**SWAP70, Switch-associated protein 70 in Homo sapiens (entries 1 to 279 of 838)**

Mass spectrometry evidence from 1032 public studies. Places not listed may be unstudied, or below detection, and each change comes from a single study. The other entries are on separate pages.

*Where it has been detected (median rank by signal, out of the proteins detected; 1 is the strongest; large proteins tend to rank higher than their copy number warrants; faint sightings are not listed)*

- K029A cells	#120 of 6600 (1 study)
- endothelial cells	#160 of 4300 (1 study)
- B cells	#150 of 2900 (3 studies, 60 to 550)
- internal thoracic artery endothelial cells	#160 of 3000 (1 study)
- JeKo-1 cells	#220 of 5500 (1 study)
- naive B cells	#180 of 3300 (2 studies, 170 to 180)
- OCI-Ly1 cells	#280 of 7900 (1 study)
- Burkitt lymphoma tumor	#230 of 4900 (1 study)
- mesangial cells	#290 of 6800 (1 study)
- skin-derived mast cells	#240 of 4100 (1 study)
- TEX cells	#340 of 6800 (1 study)
- ML-2 cells	#320 of 5800 (1 study)
- LM2 cells	#410 of 7400 (1 study)
- RC-K8 cells	#470 of 7800 (1 study)
- embryoid bodies	#500 of 7200 (1 study)
- HaCaT cells (Homo sapiens with Human alphaherpesvirus 1)	#460 of 5800 (1 study)
- brain microvascular endothelial cells	#430 of 4900 (5 studies, 350 to 550)
- kidney endothelial cells	#610 of 8500 (1 study)
- HFFF-TERT fibroblasts	#550 of 6900 (2 studies, 540 to 550)
- HFFF-TERT fibroblasts (Homo sapiens with Vaccinia virus)	#550 of 6900 (2 studies, 550 to 560)
- dermal lymphatic endothelial cells	#460 of 4600 (1 study)
- placenta barrier model	#560 of 7000 (1 study)
- synovial membrane	#580 of 7000 (1 study)
- fibroblasts (Homo sapiens with Murine respirovirus)	#620 of 7300 (1 study)
- UPMM2 cells	#400 of 3000 (1 study)
- lung endothelial cells	#680 of 8500 (1 study)
- HFFF2 cells (Homo sapiens with Human betaherpesvirus 5)	#610 of 6800 (1 study)
- giant cell tumor of bone cells	#620 of 7000 (1 study)
- iPSC-derived retinal pigment epithelium	#650 of 7600 (1 study)
- PL-21 cells	#570 of 5700 (1 study)
- HFFF2 cells	#610 of 6700 (1 study)
- chronic lymphocytic leukemia cells	#470 of 3800 (3 studies, 190 to 570)
- UPMM3 cells	#440 of 3200 (1 study)
- iPSC-derived astrocytes (Homo sapiens with JC polyomavirus)	#680 of 7600 (1 study)
- OCI-AML5 cells	#600 of 5900 (1 study)
- aortic endothelial cells	#630 of 6100 (2 studies, 270 to 990)
- cervical squamous cell carcinoma cells	#640 of 6300 (1 study)
- KBM-7 cells	#700 of 7500 (1 study)
- SNU-423 cells	#660 of 6600 (1 study)
- A549-hACE2 cells	#670 of 6700 (1 study)
- DKFZ-BT40 cells	#620 of 5600 (1 study)
- soleus muscle	#630 of 5800 (1 study)
- HFFF-TERT fibroblasts (Homo sapiens with human cytomegalovirus)	#630 of 5800 (1 study)
- A549-hACE2 cells (Homo sapiens with Severe acute respiratory syndrome coronavirus 2)	#690 of 6700 (1 study)
- BLM cells	#740 of 7700 (1 study)
- cardiac endothelial cells	#780 of 8400 (1 study)
- MRC-5 cells (Homo sapiens with Simian adenovirus Y25 with Severe acute respiratory syndrome coronavirus 2)	#660 of 5900 (1 study)
- urothelial cells	#750 of 7500 (1 study)
- pleura	#640 of 5500 (1 study)
- liver sinusoidal endothelial cells	#710 of 6800 (1 study)
- HFFF-TERT fibroblasts (Homo sapiens with Human betaherpesvirus 5)	#720 of 7000 (2 studies, 550 to 900)
- stem cell-derived cerebral organoids	#650 of 5600 (1 study)
- osteoblasts	#740 of 7100 (1 study)
- kidney tubules	#620 of 5000 (1 study)
- nasal mucosa	#570 of 4000 (1 study)
- urothelial cells (Homo sapiens with BK polyomavirus)	#790 of 7500 (1 study)
- BT40 cells	#620 of 4600 (1 study)
- brain endothelial cells	#850 of 8500 (1 study)
- CHME3 cells	#580 of 3800 (1 study)
- NCI-H1568 cells	#800 of 7200 (1 study)
- bronchial epithelial cells (Homo sapiens with Severe acute respiratory syndrome-related coronavirus)	#710 of 5400 (1 study)
- EA.hy926 cells	#860 of 7900 (2 studies, 770 to 950)
- blood outgrowth endothelial cells	#890 of 8300 (1 study)
- MEL202 R625G-DEG cells	#870 of 7900 (1 study)
- bronchial epithelial cells (Homo sapiens with Severe acute respiratory syndrome coronavirus 2)	#720 of 5400 (1 study)
- WM239A cells	#830 of 7200 (1 study)
- fibroblasts (Homo sapiens with human cytomegalovirus)	#800 of 6600 (1 study)
- MNT-1 cells	#760 of 5800 (2 studies, 600 to 930)
- NALM-6 cells	#910 of 8100 (1 study)
- iPSC-derived myoblasts	#770 of 5700 (1 study)
- 1321N1 cells	#1100 of 11000 (1 study)
- peripheral blood mononuclear cells	#790 of 5900 (5 studies, 540 to 2400)
- HUVEC	#820 of 6300 (6 studies, 340 to 1800)
- luminal progenitor cells	#790 of 5800 (1 study)
- HCCLM3 cells	#800 of 5800 (1 study)
- SD-1 cells	#790 of 5700 (1 study)
- spleen	#600 of 3200 (1 study)
- Ramos cells	#710 of 4500 (5 studies, 660 to 1100)
- lymphoblastoid cells	#640 of 3600 (2 studies, 350 to 930)
- mammary epithelial and breast cancer cell lines	#700 of 4300 (1 study)
- MRC-5 cells	#750 of 4700 (2 studies, 630 to 870)
- LM3 cells	#800 of 5300 (1 study)
- tumor	#870 of 6200 (1 study)
- hCMEC/D3 cells	#820 of 5500 (2 studies, 760 to 890)
- ME-1 cells	#860 of 5800 (1 study)
- glioblastoma stem cells	#660 of 3400 (1 study)
- coronary artery endothelial cells	#710 of 3900 (4 studies, 210 to 950)
- endothelial colony forming cells	#1000 of 8300 (1 study)
- kidney tubular epithelial cells	#1100 of 9200 (1 study)
- retinal pigment epithelium	#970 of 7100 (1 study)
- glioma stem cells	#980 of 7000 (3 studies, 730 to 1700)
- liver endothelial cells	#1100 of 8400 (1 study)
- Hs 578T cells	#880 of 5600 (2 studies, 650 to 1100)
- CD34+ hematopoietic stem/progenitor cells	#980 of 7000 (1 study)
- GAMG cells	#980 of 7000 (2 studies, 900 to 1100)
- Panc-1 cells	#880 of 5600 (8 studies, middle half 710 to 1100)
- HaCaT cells	#830 of 4900 (6 studies, 470 to 1800)
- RS4;11 cells	#920 of 5800 (1 study)
- osteosarcoma cells	#1000 of 7100 (1 study)
- microglia	#1000 of 7200 (1 study)
- UM-UC-3 cells	#880 of 5200 (1 study)
- umbilical vein endothelial cells	#890 of 5400 (5 studies, 450 to 1300)
- naive pluripotent stem cells	#800 of 4300 (1 study)
- B-ALL cells	#520 of 1800 (1 study)
- meibomian gland carcinoma cells	#750 of 3800 (1 study)
- UPMD2 cells	#700 of 3200 (1 study)
- mature monocyte-derived dendritic cells (Homo sapiens with human herpesvirus 1)	#770 of 3800 (1 study)
- THP-1 macrophages (Homo sapiens with Vaccinia virus)	#1100 of 7200 (1 study)
- SEM cells	#1100 of 8100 (1 study)
- Kasumi-1 cells	#920 of 5000 (2 studies, 750 to 1100)
- U1 cells (Homo sapiens with Human immunodeficiency virus 1)	#1000 of 6400 (1 study)
- SK-OV-3 cells	#860 of 4400 (4 studies, 700 to 2000)
- mature monocyte-derived dendritic cells (Homo sapiens with human herpesvirus 2)	#800 of 3800 (1 study)
- KG-1 cells	#1000 of 6000 (1 study)
- valve interstitial cells	#1100 of 7600 (1 study)
- cancer cell lines	#1100 of 6900 (2 studies)
- renal proximal tubular epithelial cells	#1200 of 7500 (1 study)
- mesenchymal stem cells	#1100 of 6300 (3 studies, 940 to 2000)
- OKF6/TERT1 cells	#870 of 4100 (1 study)
- A549-ACE2 cells (Homo sapiens with Severe acute respiratory syndrome coronavirus 2)	#1000 of 5700 (3 studies, 520 to 2500)
- U251 cells	#1000 of 5400 (3 studies, 800 to 2400)
- SK-MEL-28 cells	#1100 of 7000 (2 studies, 590 to 1700)
- 1BR3-hTERT cells	#1200 of 7400 (1 study)
- hTERT RPE-1 cells	#1200 of 7100 (3 studies, 670 to 2300)
- Tig120 fibroblasts	#800 of 3500 (1 study)
- monocyte-derived mature dendritic cells (Homo sapiens with Human alphaherpesvirus 2)	#860 of 3900 (1 study)
- dermal fibroblasts	#1000 of 5300 (10 studies, middle half 790 to 1400)
- BeWo b30 cells	#880 of 4000 (1 study)
- A549-ACE2 cells (Homo sapiens with Severe acute respiratory syndrome-related coronavirus)	#1100 of 5700 (1 study)
- iPSC-derived microglia	#970 of 4800 (4 studies, 370 to 1100)
- dental pulp stem cells	#930 of 4400 (1 study)
- monocyte-derived mature dendritic cells	#880 of 3900 (1 study)
- PANC-1 and stellate cell co-culture	#660 of 2200 (1 study)
- skin fibroblasts	#910 of 4100 (9 studies, middle half 700 to 1000)
- A-498 cells	#1000 of 5300 (2 studies, 600 to 1500)
- ECRF24 cells	#820 of 3300 (1 study)
- Mono-Mac-6 cells	#1100 of 6000 (1 study)
- ovarian clear cell carcinoma cells	#1100 of 6100 (1 study)
- SK-MEL-147 cells	#1300 of 8000 (1 study)
- myoblasts	#830 of 3400 (1 study)
- Ewing sarcoma cells	#1200 of 7300 (1 study)
- monocyte-derived mature dendritic cells (Homo sapiens with Human alphaherpesvirus 1)	#900 of 3900 (1 study)
- Hep3B2.1-7 cells	#1200 of 6600 (1 study)
- gastric tumor tissue immune cells	#590 of 1600 (1 study)
- renal proximal tubular epithelial cells (Homo sapiens with BK polyomavirus)	#1300 of 7500 (1 study)
- pancreatic tumor	#1300 of 7600 (3 studies, 820 to 1700)
- A549-ACE2 cells	#1100 of 5700 (3 studies, 610 to 2500)
- myoblasts (Homo sapiens with Zika virus)	#840 of 3300 (1 study)
- pancreatic stellate cells	#960 of 4200 (1 study)
- HK-2 cells (Homo sapiens with Severe acute respiratory syndrome coronavirus 2)	#970 of 4300 (1 study)
- Caki-1 cells	#850 of 3400 (1 study)
- U937 cells	#1100 of 5400 (6 studies, 720 to 1500)
- MDA-MB-468 cells	#1200 of 6700 (3 studies, 960 to 2300)
- adipose tissue mast cells	#820 of 3000 (1 study)
- gingival fibroblasts (Homo sapiens with Human alphaherpesvirus 1)	#1100 of 5200 (1 study)
- SKOV3-IP1 cells	#1200 of 6300 (1 study)
- ABC-1 cells	#880 of 3300 (1 study)
- DU145 cells	#1200 of 6200 (2 studies, 1100 to 1300)
- lung microvascular endothelial cells	#1000 of 4600 (1 study)
- WI-38 cells	#770 of 2500 (1 study)
- A431 cells	#1400 of 7900 (3 studies, 1100 to 4200)
- fibroblasts	#1200 of 5700 (6 studies, 560 to 2100)
- MCF7 and T47D cells	#1300 of 7400 (1 study)
- trophoblast stem cells	#1100 of 5200 (2 studies, 550 to 1700)
- breast	#1200 of 5900 (3 studies, 970 to 4000)
- prefrontal cortex	#1400 of 8500 (1 study)
- testicular peritubular cells	#790 of 2600 (2 studies, 390 to 1200)
- synovial fibroblasts	#990 of 4100 (2 studies, 870 to 1100)
- iPSC-derived macrophages	#1000 of 4500 (4 studies, 880 to 2500)
- mobilized peripheral blood CD34+ cells	#1400 of 8300 (1 study)
- pancreatic stroma	#710 of 2000 (1 study)
- cancer-associated fibroblasts	#1300 of 6700 (2 studies, 670 to 1900)
- pancreatic neuroendocrine neoplasm	#1300 of 7000 (1 study)
- HCA2 fibroblasts	#710 of 2000 (1 study)
- melanoma	#1400 of 7300 (3 studies, 850 to 2400)
- midbrain organoids	#1300 of 6300 (1 study)
- MM6 cells	#1200 of 5900 (1 study)
- MIA PaCa-2 cells	#1300 of 6100 (7 studies, 820 to 3400)
- Patu-T cells	#860 of 2800 (1 study)
- OMM2.5 cells	#950 of 3400 (1 study)
- A549 cells (Homo sapiens with Simian adenovirus Y25 with Severe acute respiratory syndrome coronavirus 2)	#1300 of 6400 (1 study)
- PLB-985 cells	#1300 of 5900 (1 study)
- LS180 cells	#1700 of 11000 (1 study)
- SK-BR-3 cells	#1200 of 5600 (3 studies, 1200 to 1800)
- SK-HEP-1 cells	#1000 of 3600 (1 study)
- skeletal muscle fibers	#740 of 2000 (3 studies, 230 to 1600)
- skin mast cells	#900 of 2900 (1 study)
- fibroblasts (Homo sapiens with Human betaherpesvirus 5)	#1400 of 6900 (1 study)
- MFM223 and MDA-MB-231 cells	#1400 of 6900 (1 study)
- MD55A3 cells	#1500 of 7700 (1 study)
- MDA-MB-231 cells	#1100 of 4600 (36 studies, middle half 820 to 1600)
- bone marrow mesenchymal stem cells	#1100 of 4000 (3 studies, 1000 to 2500)
- circulating osteoprogenitor cells	#900 of 2900 (1 study)
- dermal microvascular endothelial cells	#1400 of 6700 (2 studies, 250 to 2500)
- KG-1a cells	#1300 of 6000 (1 study)
- SKM-1 cells	#1300 of 6000 (1 study)
- H292 cells	#700 of 1700 (1 study)
- HLE-B3 cells	#1200 of 4600 (1 study)
- hepatic stellate cells	#1400 of 6400 (1 study)
- pancreatic cancer cell lines	#1000 of 3500 (1 study)
- Hs 766T cells	#840 of 2400 (2 studies, 830 to 860)
- exocrine pancreas parenchyma	#860 of 2500 (1 study)
- AC16 cells (Homo sapiens with Severe acute respiratory syndrome coronavirus 2)	#1100 of 4400 (1 study)
- HPNE cells	#1200 of 4900 (1 study)
- ovarian tumor	#1500 of 7300 (3 studies, 1500 to 2800)
- ARPE-19 cells	#1400 of 6600 (2 studies, 770 to 2100)
- 3D bone model	#1000 of 3300 (1 study)
- A549 cells (Homo sapiens with Severe acute respiratory syndrome coronavirus 2)	#1200 of 4500 (3 studies, 780 to 2200)
- BT-549 cells	#1400 of 5900 (4 studies, 1100 to 2300)
- differentiated neurons	#1000 of 3200 (1 study)
- bone marrow stromal stem cells	#1100 of 3700 (1 study)
- BT-20 cells	#1400 of 6000 (2 studies, 680 to 2100)
- MelJuSo cells	#1500 of 6700 (1 study)
- BJ-5ta cells	#1400 of 6400 (1 study)
- mature monocyte-derived dendritic cells	#1100 of 3800 (1 study)
- leukemic stem/progenitor cells	#1600 of 7800 (1 study)
- MO3.13 cells	#750 of 1700 (1 study)
- neutrophils	#980 of 2900 (5 studies, 910 to 1600)
- prostate cancer organoids	#1500 of 7100 (1 study)
- bronchoalveolar lavage fluid	#1200 of 4600 (1 study)
- pancreatic duct-like organoids	#1300 of 5200 (2 studies, 890 to 1800)
- tonsil	#1100 of 3600 (2 studies, 760 to 1500)
- RERF-LC-KJ cells	#1100 of 3300 (1 study)
- lung	#1300 of 4700 (7 studies, 830 to 2200)
- BEAS-2B cells	#1300 of 5100 (2 studies, 1300 to 1400)
- NCI-H292 cells	#1500 of 6000 (1 study)
- trophectoderm-like cells	#1800 of 8600 (1 study)
- T47D cells	#1400 of 5600 (5 studies, 1100 to 3200)
- HEK293A cells	#1300 of 4400 (1 study)
- bone marrow stromal cells	#1000 of 2800 (2 studies, 480 to 1500)
- liver spheroids	#1500 of 5900 (1 study)
- neuroepithelial stem cells	#1100 of 3200 (1 study)
- placenta	#770 of 1600 (1 study)
- Hs68 cells	#660 of 1200 (1 study)
- HFF-1 cells (Homo sapiens with Monkeypox virus)	#1100 of 3000 (1 study)
- OVCAR-8 cells	#1500 of 6300 (2 studies, 680 to 2400)
- Caco-2 cells (Homo sapiens with Severe acute respiratory syndrome coronavirus 2)	#1400 of 5100 (4 studies, 1300 to 2100)
- BxPC-3 cells	#1100 of 3400 (2 studies)
- NCI-H929 cells	#1800 of 8500 (1 study)
- pericytes (Homo sapiens with Human immunodeficiency virus 1 with Severe acute respiratory syndrome coronavirus 2)	#1600 of 6500 (1 study)
- HGEK-16 gingival keratinocytes (Homo sapiens with Aggregatibacter aphrophilus with Aggregatibacter actinomycetemcomitans)	#1100 of 3300 (1 study)
- blood neutrophils	#1200 of 3900 (6 studies, 930 to 1600)
- lung tumor	#1500 of 5700 (4 studies, 1200 to 1800)
- tumor pericytes	#1500 of 5600 (1 study)
- nucleus pulposus	#570 of 830 (1 study)
- differentiated neural progenitor cells	#1500 of 5900 (1 study)
- low-grade serous ovarian cancer cells	#1200 of 3400 (1 study)
- foreskin fibroblasts	#1100 of 3000 (3 studies, 170 to 1400)
- bone marrow leukemic blasts	#930 of 2200 (1 study)
- limbal epithelial stem cells	#1300 of 4100 (1 study)
- THP-1 cells (Homo sapiens with Mycobacterium marinum)	#1100 of 3100 (1 study)
- monocytes	#1100 of 2900 (4 studies, 840 to 1400)
- pericytes (Homo sapiens with Severe acute respiratory syndrome coronavirus 2)	#1600 of 6500 (1 study)
- hepatocyte-like cells	#1200 of 3300 (1 study)
- PSN1 cells	#1900 of 8900 (1 study)
- TIG-3 cells	#1600 of 6700 (1 study)
- HEL92.1.7 cells	#1500 of 5800 (1 study)
- LX-2 cells	#1700 of 7300 (2 studies, 1700 to 1800)
- SNU-C5 cells (Homo sapiens with Escherichia coli)	#1900 of 9100 (1 study)
- bladder cancer cell lines	#1400 of 4900 (1 study)
- HT-1080 cells	#1700 of 6600 (4 studies, 200 to 1900)
- HGEK-16 gingival keratinocytes (Homo sapiens with Aggregatibacter aphrophilus)	#1200 of 3300 (1 study)
- articular chondrocytes	#1700 of 7200 (1 study)
- SGBS preadipocytes	#1000 of 2600 (1 study)
- HGEK-16 gingival keratinocytes	#1100 of 3100 (1 study)
- A549 cells	#1700 of 6500 (23 studies, middle half 1100 to 2200)
- hepatic progenitor cells	#1200 of 3400 (1 study)
- HAP1 cells	#1700 of 7100 (10 studies, middle half 1000 to 2200)
- THP-1 macrophages	#1400 of 4800 (8 studies, middle half 1300 to 1600)
- EOL-1 cells	#1600 of 5900 (1 study)
- THP-1 cells	#1500 of 4800 (17 studies, middle half 1000 to 1900)
- KYSE-270 cells	#1900 of 8300 (1 study)
- head and neck squamous cell carcinoma tumor	#2000 of 9200 (1 study)
- SNU-C5 cells	#1900 of 8000 (1 study)
- monocyte-derived macrophages	#1400 of 4300 (9 studies, middle half 880 to 1500)
- AML blasts	#1600 of 5800 (2 studies, 990 to 2200)
- cardiac fibroblasts	#1200 of 3200 (2 studies, 750 to 1600)
- HL-60 cells	#1600 of 5500 (4 studies, 1300 to 2100)
- A1847 cells	#1400 of 4400 (1 study)